Title: CHLRE_12g542300v5, Uncharacterized protein, Chlamydomonas reinhardtii

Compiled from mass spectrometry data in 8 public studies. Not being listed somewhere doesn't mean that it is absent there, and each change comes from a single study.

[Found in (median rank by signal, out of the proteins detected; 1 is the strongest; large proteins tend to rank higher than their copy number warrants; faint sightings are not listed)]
- cultured cells: no. 1400 of 2600 (7 studies, 890 to 3300)

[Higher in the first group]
- Chlamydomonas reinhardtii CC-4349 cells grown photoautotrophically; very low CO2 (24 h) vs high CO2, in wild type: 2.2-fold (n=6)
- Chlamydomonas reinhardtii CC-4349 cells grown photoautotrophically; very low CO2 (24 h) vs high CO2, in CP12 deletion mutant: 1.8-fold (n=6)